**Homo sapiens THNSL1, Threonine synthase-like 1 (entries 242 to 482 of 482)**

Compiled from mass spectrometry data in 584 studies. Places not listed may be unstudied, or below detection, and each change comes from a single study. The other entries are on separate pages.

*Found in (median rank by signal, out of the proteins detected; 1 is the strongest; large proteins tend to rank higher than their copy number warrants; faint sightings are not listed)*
- NCI-H1975 cells; #4000 of 7900 (1 study)
- heart; #3000 of 4300 (2 studies, 2800 to 3100)
- dermal fibroblasts; #3000 of 4400 (2 studies, 1900 to 4000)
- A549-ACE2 cells (Homo sapiens with Severe acute respiratory syndrome-related coronavirus); #3100 of 4800 (1 study)
- ovarian carcinoma; #3000 of 4400 (1 study)
- BT40 cells; #3100 of 4600 (1 study)
- jejunal enterocytes; #3600 of 6200 (1 study)
- colorectal adenoma; #3300 of 5200 (2 studies, 3000 to 3500)
- A375 cells; #4100 of 8100 (3 studies, 1200 to 4600)
- A673 cells; #3500 of 5900 (2 studies, 3400 to 3600)
- HaCaT cells; #4200 of 8400 (3 studies, 3800 to 4400)
- HCT116 cells; #3700 of 6700 (17 studies, middle half 3000 to 4000)
- LP-1 cells; #4100 of 8100 (1 study)
- OCI-AML3 cells; #3600 of 6000 (1 study)
- valve interstitial cells; #4000 of 7600 (1 study)
- HEK293T cells; #3700 of 6400 (23 studies, middle half 2800 to 4000)
- Caco-2 cells (Homo sapiens with Severe acute respiratory syndrome coronavirus 2); #3600 of 6300 (2 studies, 3600 to 3700)
- MOLM-13 cells; #4000 of 7600 (2 studies, 3900 to 4200)
- enteroids; #3700 of 6300 (1 study)
- colon mucosa; #3200 of 4900 (1 study)
- embryonic stem cells; #4200 of 8100 (4 studies, 3200 to 4800)
- colorectal tumor; #4100 of 8000 (2 studies, 4100 to 4200)
- SD-1 cells; #3500 of 5700 (1 study)
- MD55A3 cells; #4100 of 7700 (1 study)
- GAMG cells; #3800 of 6600 (1 study)
- U2OS cells; #4000 of 7500 (8 studies, middle half 3200 to 4400)
- neural progenitor cells; #4000 of 7500 (2 studies, 3700 to 4300)
- cerebral organoids; #4000 of 7200 (4 studies, 2500 to 4700)
- SW480 cells; #4200 of 7900 (5 studies, 2800 to 4400)
- jejunal enteroids; #3800 of 6700 (1 study)
- pericytes; #3800 of 6500 (1 study)
- HepG2 cells; #4100 of 7700 (13 studies, middle half 3400 to 4500)
- pancreatic stroma; #3400 of 5300 (1 study)
- iPSC-derived cardiomyocytes; #3700 of 6200 (3 studies, 3400 to 3900)
- A431 cells; #4200 of 8000 (2 studies, 3500 to 5000)
- HEK293 Flp-In cells; #4400 of 8400 (1 study)
- N/TERT-1 keratinocytes; #4000 of 6900 (1 study)
- MV4-11 cells; #4100 of 7400 (3 studies, 3700 to 4300)
- pericytes (Homo sapiens with Human immunodeficiency virus 1 with Severe acute respiratory syndrome coronavirus 2); #3900 of 6500 (1 study)
- SW1990 cells; #4100 of 7000 (1 study)
- vertebra bone marrow; #3600 of 5400 (1 study)
- BT-549 cells; #4100 of 7200 (2 studies, 3500 to 4800)
- SK-MEL-2 cells; #4400 of 8000 (1 study)
- PC-3 cells; #4100 of 6900 (7 studies, 2700 to 5200)
- Hs 578T cells; #3700 of 5800 (1 study)
- pericytes (Homo sapiens with Severe acute respiratory syndrome coronavirus 2); #4000 of 6500 (1 study)
- cultured adipocytes; #3800 of 6000 (1 study)
- cervical squamous cell carcinoma cells; #3900 of 6300 (1 study)
- cultured breast cell line; #4100 of 6900 (1 study)
- HEK293 cells; #4100 of 6900 (19 studies, middle half 2700 to 4700)
- peripheral blood AML blasts; #3700 of 5500 (1 study)
- HaCaT cells (Homo sapiens with Human alphaherpesvirus 1); #3800 of 5800 (1 study)
- iPSC-derived endothelial cells; #4100 of 6700 (1 study)
- induced pluripotent stem cells; #4400 of 7900 (9 studies, middle half 3000 to 4800)
- MOLT-4 cells; #3500 of 5000 (1 study)
- SET-2 cells; #3800 of 5900 (1 study)
- DKFZ-BT40 cells; #3700 of 5600 (1 study)
- liver metastasis; #4200 of 7000 (1 study)
- iPSC-derived cardiac cells; #4100 of 6800 (1 study)
- OV81.2 cells; #4200 of 7200 (1 study)
- neurons; #3800 of 5800 (1 study)
- A549 cells (Homo sapiens with Simian adenovirus Y25 with Severe acute respiratory syndrome coronavirus 2); #4000 of 6400 (1 study)
- lentoid bodies; #4700 of 8700 (1 study)
- LM2 cells; #4300 of 7400 (1 study)
- NCI-H292 cells; #3900 of 6000 (1 study)
- skin; #3700 of 5200 (1 study)
- H460 cells; #4100 of 6500 (1 study)
- ML-2 cells; #3900 of 5800 (1 study)
- HMy2.C1R cells; #4500 of 7700 (1 study)
- UT-7 cells; #3900 of 5900 (1 study)
- tumor; #4000 of 6200 (1 study)
- trophectoderm-like cells; #4700 of 8600 (1 study)
- osteosarcoma cells; #4300 of 7100 (1 study)
- telencephalic organoids; #4000 of 5900 (1 study)
- HUVEC; #4800 of 8500 (3 studies, 3300 to 5800)
- MEG-01 cells; #4400 of 7300 (2 studies, 4100 to 4800)
- double-positive cells; #4000 of 5800 (1 study)
- luminal progenitor cells; #4000 of 5800 (1 study)
- HFFF-TERT fibroblasts (Homo sapiens with Human betaherpesvirus 5); #4600 of 7800 (1 study)
- KBM-7 cells; #4600 of 7500 (1 study)
- umbilical vein endothelial cells; #4300 of 6500 (1 study)
- WM239A cells; #4500 of 7100 (1 study)
- lymphoma cell lines; #5100 of 9100 (1 study)
- transplanted colon organoids; #4400 of 6700 (1 study)
- OCI-AML5 cells; #4100 of 5900 (1 study)
- Hep3B2.1-7 cells; #4300 of 6600 (1 study)
- iPSC-derived midbrain progenitor cells; #4400 of 6700 (1 study)
- lung; #5400 of 9800 (2 studies, 4200 to 6500)
- dermal microvascular endothelial cells; #4400 of 6700 (2 studies, 4300 to 4600)
- ovarian clear cell carcinoma cells; #4200 of 6100 (1 study)
- colon cancer cells; #4300 of 6100 (1 study)
- iPSC-derived dopaminergic neurons; #5100 of 8800 (1 study)
- glioblastoma cells; #5100 of 8700 (2 studies, 3300 to 7000)
- jejunal mucosa; #4500 of 6400 (1 study)
- BLM cells; #4900 of 7700 (1 study)
- renal proximal tubular epithelial cells; #4900 of 7500 (1 study)
- IMR-90 cells; #5000 of 7500 (1 study)
- breast; #4900 of 7300 (1 study)
- ARPE-19 cells; #5300 of 8300 (1 study)
- microglia; #4900 of 7200 (1 study)
- renal proximal tubular epithelial cells (Homo sapiens with BK polyomavirus); #5000 of 7500 (1 study)
- A2780 cells; #5100 of 7600 (2 studies, 4700 to 5400)
- pancreatic tumor; #5300 of 8200 (2 studies, 4900 to 5700)
- PANC-1 cells; #5300 of 7800 (3 studies, 3800 to 5400)
- NCI-H2030 cells; #5300 of 7900 (1 study)
- head and neck squamous cell carcinoma tumor; #5800 of 9200 (1 study)
- blood outgrowth endothelial cells; #5600 of 8300 (1 study)
- LPS141 cells; #5600 of 8200 (1 study)
- SK-MEL-147 cells; #5500 of 8000 (1 study)
- liver endothelial cells; #5800 of 8400 (1 study)

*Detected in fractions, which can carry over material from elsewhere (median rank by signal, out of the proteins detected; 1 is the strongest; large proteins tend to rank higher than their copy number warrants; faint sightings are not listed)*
- brain, sarkosyl-insoluble fraction; #170 of 2500 (1 study)
- angular gyrus, sarkosyl-insoluble fraction; #700 of 7500 (1 study)
- cerebral cortex, insoluble fraction; #290 of 1200 (1 study)
- cerebral cortex, sarkosyl-insoluble fraction; #400 of 1800 (1 study)
- SH-SY5Y cells, mitochondria; #520 of 3000 (1 study)
- HEK293 cells, mitochondria; #870 of 3400 (3 studies, 320 to 1600)
- K562 cells, mitochondria; #830 of 3100 (1 study)
- spinal cord, synaptoneurosomes; #1400 of 5500 (1 study)

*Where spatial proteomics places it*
- mitochondrion; U2OS cells, NCI-H2009 cells, Flp-In 293 cells, liver, HEK293 cells, SGBS adipocytes, iNeurons, A549 cells
- mitochondrial matrix; HEK293 cells, HCC827 cells, NCI-H322 cells

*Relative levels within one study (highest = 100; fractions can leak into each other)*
- biliary tract cancer cell lines 100, prostate cancer cell lines 66, soft tissue cancer cell lines 57, large intestine cancer cell lines 53, down to pleura cancer cell lines 26
- HCC70 cells 100, LCC2 cells 77, HCC1569 cells 68, MCF7 cells 63, down to SK-BR-3 cells 45
- HCC2157 cells 100, HCC1599 cells 45, SUM185PE cells 36, HCC1937 cells 33, down to MDA-MB-468 cells 25
- hepatocytes 100, Kupffer cells 17, liver sinusoidal endothelial cells 1, hepatic stellate cells 1
- HEL92.1.7 cells 100, Kasumi-1 cells 61, RS4;11 cells 60, ME-1 cells 54, down to U-937 cells 7
- Kasumi-10 cells 100, P30-OHKUBO cells 92, TMD5 cells 90, LC4-1 cells 89, down to MN-60 cells 20
- TT cells 100, KYSE-270 cells 80, SU.86.86 cells 47, COR-L24 cells 32
- MCF7 cells 100, Jurkat cells 85, NCI-H1975 cells 74, SK-MEL-2 cells 60, down to SK-MEL-147 cells 27
- AsPC-1 cells 100, MIA PaCa-2 cells 59, PANC-1 cells 39, SW1990 cells 37, down to Panc 10.05 cells 1
- LNCaP cells 100, RKO cells 75, MCF7 cells 25, Jurkat cells 20, down to HEK293 cells 3
- KURAMOCHI cells 100, OVSAHO cells 84, ES-2 cells 33, NIH:OVCAR-3 cells 23, down to CaOV3 cells 13
- fractions of neural stem cells: cytosol 100, whole 92, nucleus 30
- MOLM-16 cells 100, K562 cells 54, NOMO-1 cells 28
- fractions of HEK293T cells: whole 100, microsomes 78, REEP5-positive ER membrane vesicles 39
- fractions of MDA-MB-231 cells: motile vesicles 100, blebbisomes 37, large extracellular vesicles 23, small extracellular vesicles 11

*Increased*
- 22Rv1 prostate cancer cells vs benign RWPE-1 cells, both in MEM — human 22Rv1 prostate cancer cells vs human RWPE-1 benign prostate epithelial cells — 2.6-fold (n=3)
- cortical organoids (IDMA medium) vs undifferentiated iPSCs — 10-week cortical organoids differentiated from human induced pluripotent stem cells vs human induced pluripotent stem cells (UCLiOO017-A-1 line) — 5.5-fold (n=3)
- cortical organoids (BrainPhys medium) vs undifferentiated iPSCs — 10-week cortical organoids differentiated from human induced pluripotent stem cells vs human induced pluripotent stem cells (UCLiOO017-A-1 line) — 7.4-fold (n=3)
- 30 days of differentiation vs undifferentiated stem cells — human neocortex-derived neuroepithelial stem cell cultures — 4.5-fold (n=3)
- 60 days of differentiation vs undifferentiated stem cells — human neocortex-derived neuroepithelial stem cell cultures — 6.2-fold (n=3)
- 90 days of differentiation vs undifferentiated stem cells — human neocortex-derived neuroepithelial stem cell cultures — 6.1-fold (n=3)
- 120 days of differentiation vs undifferentiated stem cells — human neocortex-derived neuroepithelial stem cell cultures — 4.2-fold (n=2)
- rosiglitazone vs solvent control — adipocytes differentiated in culture from stromal vascular fraction cells of human subcutaneous adipose tissue — 3-fold (n=7)
- doxycycline-induced EWSR1-FLI1 knockdown vs untreated — human EW-7 Ewing sarcoma cells with doxycycline-inducible EWSR1-FLI1 shRNA — 1.8-fold (n=3)
- STIL vs FOXJ1-negative epithelium — laser-microdissected epithelial cells from human fallopian tube lesions and high-grade serous carcinoma — 1.8-fold (n=8)
- p53 signature vs FOXJ1-negative epithelium — laser-microdissected epithelial cells from human fallopian tube lesions and high-grade serous carcinoma — 1.8-fold (n=5)
- invasive carcinoma vs FOXJ1-negative epithelium — laser-microdissected epithelial cells from human fallopian tube lesions and high-grade serous carcinoma — 1.6-fold (n=6)
- Torin2 (24 h) vs DMSO — human HMC3 microglial cells — 1.8-fold (n=3)
- Ngn2-induced neurons (18 days) vs hiPSCs — human hiPSC-derived Ngn2-induced neurons vs human hiPSCs — 1.9-fold (n=2)
- day 2 vs day 0 of neuronal differentiation — H9 human embryonic stem cells differentiating into induced neurons by NGN2 induction — 1.4-fold (n=2)
- day 4 vs day 0 of neuronal differentiation — H9 human embryonic stem cells differentiating into induced neurons by NGN2 induction — 2.4-fold (n=2)
- day 6 vs day 0 of neuronal differentiation — H9 human embryonic stem cells differentiating into induced neurons by NGN2 induction — 2.5-fold (n=2)
- day 8 vs day 0 of neuronal differentiation — H9 human embryonic stem cells differentiating into induced neurons by NGN2 induction — 2.6-fold (n=2); this study has 2 more such comparisons
- day 7 of neuronal induction vs undifferentiated iPSCs — human iPSC-derived cells carrying doxycycline-inducible NGN2, cultured feeder-free — 1.9-fold (n=3)
- day 14 of neuronal induction vs undifferentiated iPSCs — human iPSC-derived cells carrying doxycycline-inducible NGN2, cultured feeder-free — 2.1-fold (n=3)
- iPSC 201B7 vs parental dermal fibroblasts — human induced pluripotent stem cells 201B7 vs human dermal fibroblasts HDF1388 in culture — 2.1-fold (n=3)
- day 60 vs day 5 of maturation, wild type — human iPSC-derived cardiomyocytes — 2.2-fold (n=3)
- day 60 vs day 5 of maturation, cTnC D65A mutant — human iPSC-derived cardiomyocytes — 4.1-fold (n=3)
- day 10 of neuronal differentiation vs undifferentiated iPSCs — human KOLF2.1J iPSCs differentiated into neurons in culture — 2-fold (n=5)
- day 14 of neuronal differentiation vs undifferentiated iPSCs — human KOLF2.1J iPSCs differentiated into neurons in culture — 2.4-fold (n=5)
- day 21 of neuronal differentiation vs undifferentiated iPSCs — human KOLF2.1J iPSCs differentiated into neurons in culture — 2.6-fold (n=5)
- day 28 of neuronal differentiation vs undifferentiated iPSCs — human KOLF2.1J iPSCs differentiated into neurons in culture — 2.3-fold (n=5)
- day 5 vs day 0 of doxycycline-induced NGN3 differentiation — human NGN3-inducible iPSC-derived neurons (NGN3m line) differentiated in culture — 1.6-fold (n=3)
- day 13 of differentiation vs day 0 iPSCs — human Ff-I01 iPSCs differentiated into hepatocyte-like cells in 2D culture — 1.4-fold (n=3)
- day 17 of differentiation vs day 0 iPSCs — human Ff-I01 iPSCs differentiated into hepatocyte-like cells in 2D culture — 1.8-fold (n=2)
- chronic BRAF-inhibitor resistant vs parental, both DMSO-treated — human K029A melanoma cells — 1.5-fold (n=3)
- PMA vs untreated, in SNORD127-inactivated cells — human K562 cells with SNORD127 gene inactivated — 1.5-fold (n=3)
- PMA vs untreated, in SNORD91A-inactivated cells — human K562 cells with SNORD91A gene inactivated — 1.7-fold (n=4)
- imatinib-resistant ImR vs parental K562, both drug-free — human K562 chronic myeloid leukemia cells and their imatinib-resistant derivative ImR — 1.4-fold (n=4)
- differentiation day 2 (48 h) vs proliferating myoblasts (day -1) — immortalized human KM155C25 skeletal muscle satellite cells — 1.4-fold (n=3)
- differentiation day 3 (72 h) vs proliferating myoblasts (day -1) — immortalized human KM155C25 skeletal muscle satellite cells — 1.6-fold (n=3)
- differentiation day 4 (96 h) vs proliferating myoblasts (day -1) — immortalized human KM155C25 skeletal muscle satellite cells — 1.6-fold (n=3)
- apalutamide-resistant vs parental — human LNCaP prostate cancer cells grown in 2D culture — 1.8-fold (n=3)
- apalutamide-resistant vs parental — human LNCaP prostate cancer cells grown as 3D organoids in matrix — 1.6-fold (n=4)
- LNCaP prostate cancer cells vs benign RWPE-1 cells, both in MEM — human LNCaP prostate cancer cells vs human RWPE-1 benign prostate epithelial cells — 4.7-fold (n=3)
- co-culture with neural progenitor cells vs spheroids alone — human MCF-7 breast cancer cells FACS-sorted from 3D spheroids — 1.4-fold (n=4)
- palbociclib (7 days) vs DMSO, serum-free medium for the last 24 h — human MDA-MB-231 breast cancer cells — 1.3-fold (n=3)
- radioresistant vs parental (radiosensitive) — human MDA-MB-231 triple-negative breast cancer cells — 1.9-fold (n=3)
- doxycycline-induced EWSR1-FLI1 knockdown vs untreated — human MHH-ES-1 Ewing sarcoma cells with doxycycline-inducible EWSR1-FLI1 shRNA — 1.6-fold (n=3)
- DOT1L inhibitor plus EZH2 inhibitor vs DMSO — human OCI-Ly18 diffuse large B cell lymphoma cells — 1.5-fold (n=4)
- acinar cell carcinoma vs normal — formalin-fixed paraffin-embedded pancreas tissue from people — 1.8-fold (n=9)
- day 59 duct-like organoids vs day 13 pancreatic progenitors — pancreatic cells differentiated in vitro from human embryonic stem cell line HUES8 — 1.5-fold (n=3)
- doxycycline-induced EWSR1-FLI1 knockdown vs untreated — human POE Ewing sarcoma cells with doxycycline-inducible EWSR1-FLI1 shRNA — 1.7-fold (n=3)
- STAU1 knockdown vs control — human RD embryonal rhabdomyosarcoma cells — 2.3-fold (n=3)
- doxycycline-induced EWSR1-FLI1 knockdown vs untreated — human RD-ES Ewing sarcoma cells with doxycycline-inducible EWSR1-FLI1 shRNA — 2-fold (n=3)
- day 8 vs day 0 of neuronal induction, 2D culture — human ReNcell neural stem cells differentiated into neurons — 1.4-fold (n=2)
- day 18 vs day 0 of neuronal induction, 2D culture — human ReNcell neural stem cells differentiated into neurons — 1.6-fold (n=2)
- day 8 vs day 0 of neuronal induction, 3D culture — human ReNcell neural stem cells differentiated into neurons — 1.3-fold (n=2)
- day 18 vs day 0 of neuronal induction, 3D culture — human ReNcell neural stem cells differentiated into neurons — 1.4-fold (n=2)
- differentiation for 10 days vs undifferentiated, wild type — human SH-SY5Y neuroblastoma cells — 1.7-fold (n=3)
- MVA infection (12 h) vs mock-infected (12 h) — PMA-differentiated human THP-1 macrophages — 1.3-fold (n=2)
- 2% DMSO vs N2B27 medium without DMSO — human naive pluripotent stem cells differentiated in 2D culture toward trophectoderm — 1.5-fold

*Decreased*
- osteogenic induction for 14 days vs growth medium (day 0), mock control cells — human ASC/TERT1 adipose-derived mesenchymal stem cells carrying an empty vector — 2-fold (n=3)
- osteogenic induction for 14 days vs growth medium (day 0), control shRNA cells — human ASC/TERT1 adipose-derived mesenchymal stem cells carrying a control shRNA vector — 1.9-fold (n=3)
- EBV infection (2 days) vs uninfected — primary B cells isolated from human peripheral blood and cultured — 1.4-fold (n=3)
- EBV infection (4 days) vs uninfected — primary B cells isolated from human peripheral blood and cultured — 1.7-fold (n=3)
- EBV infection (7 days) vs uninfected — primary B cells isolated from human peripheral blood and cultured — 1.7-fold (n=3)
- EBV infection (14 days) vs uninfected — primary B cells isolated from human peripheral blood and cultured — 1.7-fold (n=3)
- EBV infection (28 days) vs uninfected — primary B cells isolated from human peripheral blood and cultured — 2.2-fold (n=3)
- SARS-CoV-2 infection vs mock, both vehicle-treated — primary normal human bronchial epithelial cells (NHBE) grown in culture — quantified only in mock vehicle (n=6)
- 3D culture vs 2D culture — human C3A hepatocellular carcinoma cells — 1.5-fold (n=3)
- hESC-macrophage engraftment vs no macrophages, day 3 — engineered cardiac microtissues from human embryonic stem cell-derived cardiomyocytes and fibroblasts — 2.1-fold (n=7)
- development group (neonates and infants) vs children and adults — brain microvessels isolated from post-mortem human cortex — 2.3-fold (n=10)
- doxycycline-induced EWSR1-ERG knockdown vs untreated — human CHLA-25 Ewing sarcoma cells with doxycycline-inducible EWSR1-ERG shRNA — 2.8-fold (n=3)
- colorectal cancer vs adenoma — colorectal carcinoma tissue vs colorectal adenoma tissue — 1.9-fold (n=30)
- cysteine vs untreated — human cultured cells — 1.6-fold (n=3)
- neoplastic parenchyma vs histologically healthy acinar parenchyma — microdissected parenchymal regions of pancreas from pancreatic ductal adenocarcinoma patients — 2.8-fold (n=9)
- BRG1 knockout after 8 months vs early time point — human HCT116 colorectal cancer cells — 1.3-fold (n=2)
- elesclomol with CuCl2 vs vehicle (DMSO) — human HT-1080 fibrosarcoma cells — 1.8-fold (n=3)
- 50 µM mitragynine (24 h) vs DMSO vehicle — human HT-29 colorectal adenocarcinoma cells — 1.5-fold (n=5)
- day 7 vs day 0 of differentiation — human imBMEP-A immortalized bone marrow erythroid progenitor cells — 1.5-fold (n=8)
- day 4 of differentiation vs day 0 iPSCs — human Ff-I01 iPSCs differentiated into hepatocyte-like cells in 2D culture — 1.9-fold (n=2)
- chromophobe renal cell carcinoma tumour vs adjacent healthy kidney tissue — adjacent non-tumour kidney tissue from patients with chromophobe renal cell carcinoma — quantified only in healthy kidney (n=10)
- hepatocellular carcinoma tumor vs adjacent non-tumor tissue — liver tissue from patients with hepatocellular carcinoma — 2.8-fold (n=124)
- hepatocellular carcinoma tumor vs matched adjacent non-tumor tissue — liver tissue of hepatocellular carcinoma patients — 4.5-fold (n=8)
- lymphocyte-rich hepatocellular carcinoma vs adjacent normal tissue — formalin-fixed paraffin-embedded liver tissue from patients with hepatocellular carcinoma — 1.9-fold (n=13)
- CPYPP (10 µM, 24 h) vs untreated — human MDA-MB-435 cells — 1.7-fold (n=2)
- IGF1 supplementation vs none, day 3 of differentiation — primary human myotubes differentiated in culture from skeletal muscle myoblasts in serum-free medium — 3-fold (n=4)
- pancreatic ductal adenocarcinoma vs normal — formalin-fixed paraffin-embedded pancreas tissue from people — quantified only in normal (n=9)
- JWJ-01-306 (5 days) vs DMSO — human pancreatic ductal adenocarcinoma cells — 1.6-fold (n=3)
- sotorasib plus JWJ-01-306 vs sotorasib alone (5 days) — human pancreatic ductal adenocarcinoma cells — 1.6-fold (n=3)
- 48 h after enzymatic dissociation vs undissociated monolayer — human induced pluripotent stem cell-derived retinal pigment epithelium monolayers — 1.3-fold (n=3)
- 10 µM TBBPA vs DMSO (8 days) — in vitro differentiated human SGBS adipocytes — 1.8-fold (n=4)

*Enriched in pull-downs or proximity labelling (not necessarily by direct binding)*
- GTPBP8-BirA* vs mitochondrial targeting sequence-BirA* control — streptavidin pull-downs of biotinylated proteins from mitochondria of human HEK293 Flp-In T-REx cells expressing BirA* fusions — 10-fold (n=3)
- FLAG-USP19 pull-down vs FLAG-MXRA8 pull-down — anti-FLAG pull-downs from human HEK293T cells — quantified only in USP19 bait (n=4)

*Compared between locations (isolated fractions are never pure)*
- density fraction 7 (mitochondria-enriched EVs) vs fraction 4 (endo-lysosomal-enriched EVs) — extracellular vesicles isolated by density gradient from postmortem brain tissue of individuals with Alzheimer's disease — 2.9-fold higher (n=8)
- density fraction 8 vs fraction 1 — extracellular vesicles isolated by density gradient from postmortem brain tissue of individuals with Alzheimer's disease — 7.8-fold higher (n=5)
- immune-enriched vs tumor-enriched cellular neighborhood — archival FFPE triple-negative breast cancer tissue, laser-microdissected cellular neighborhoods — 1.9-fold lower (n=4)
- cancer-associated fibroblasts vs cancer cell lines — Homo sapiens — 3.6-fold lower (n=3)
- membrane/organelle fraction vs cytosol, resting cells — Homo sapiens CD4+ T cells — 3.6-fold higher (n=3)
- fibroblasts vs iPSCs — Homo sapiens — 1.3-fold lower (n=3)
- HCT116 vs HCT15 cells, both with BSA vehicle — Homo sapiens — 1.9-fold lower (n=6)
- hepatic stellate cells vs hepatocytes — Homo sapiens — 210-fold lower (n=3)
- KURAMOCHI vs NIHOVCAR3 cells — Homo sapiens — 4.4-fold higher (n=6)
- KURAMOCHI vs CAOV3 cells — Homo sapiens — 7.6-fold higher (n=6)
- liver sinusoidal endothelial cells vs hepatocytes — Homo sapiens — 200-fold lower (n=3)
- MoVes vs small EVs — extracellular vesicles from human MDA-MB-231 breast cancer cells — 9.2-fold higher (n=3)
- nucleus vs whole cell input — human neural stem cells — 2.8-fold lower (n=4)
- nucleus vs cytosol — human neural stem cells — 3-fold lower (n=4)
- hSYN1::dTomato+ neurons vs SOX2::EGFP+ progenitors at day 60 — Homo sapiens — 1.8-fold higher (n=3)
- islets vs exocrine tissue, non-pregnant — Homo sapiens — 1.8-fold higher (n=6)